# Dbh – Dopamine beta-hydroxylase, Mus musculus [Q64237]

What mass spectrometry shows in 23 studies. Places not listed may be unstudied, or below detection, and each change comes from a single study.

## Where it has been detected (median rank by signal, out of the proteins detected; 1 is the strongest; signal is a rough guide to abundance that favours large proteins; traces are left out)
* cerebrospinal fluid  #1300 of 2100 (2 studies, 1200 to 1400)
* colon  #3400 of 8700 (2 studies, 2800 to 4100)
* large intestine  #3500 of 7300 (1 study)
* neuroblastoma tumor  #3800 of 8200 (2 studies, 3500 to 4000)
* hippocampus  #3800 of 8400 (1 study)
* submandibular gland  #2500 of 3600 (1 study)
* subcutaneous white adipose tissue  #3400 of 6100 (1 study)
* brown adipose tissue  #3500 of 6000 (5 studies, 1800 to 5300)
* sciatic nerve  #4000 of 6800 (2 studies, 3900 to 4100)
* hypothalamus  #4200 of 7100 (3 studies, 3300 to 4400)
* brain  #4900 of 8700 (2 studies, 3900 to 5800)

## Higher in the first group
* brain of C57BL/6J mice; 4 weeks vs 1 week of age: 1.7x (n=9)
* brown adipose tissue of adult mice; germline Ucp1 knockout vs wild type: 1.3x (n=8)

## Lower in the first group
* interscapular brown adipose tissue of mice; high-fat diet vs normal chow diet: 1.4x (n=4)
* right ventricle of mice; Pkp2 conditional knockout vs control: 1.4x (n=5)

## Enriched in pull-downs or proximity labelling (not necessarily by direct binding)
* streptavidin pull-downs from brainstem of adult mice; TH-Cre;Rosa26-TurboID biotinylated-protein pull-down vs wild-type without TurboID: quantified only in TurboID mice (n=3)